# DG 30:4

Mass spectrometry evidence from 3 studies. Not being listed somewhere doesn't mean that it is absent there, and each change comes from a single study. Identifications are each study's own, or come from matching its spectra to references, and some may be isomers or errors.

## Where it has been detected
• blood plasma (Homo sapiens) [1 study]
• blood plasma (Rattus norvegicus) [1 study]
• distal colon (Rattus norvegicus) [1 study]

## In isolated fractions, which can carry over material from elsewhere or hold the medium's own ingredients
• corpus luteum, lipid droplets (Bos taurus) [1 study]

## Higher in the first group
• distal colon of rats; fish oil vs no fish oil, without tumor: 3.9× (n=3)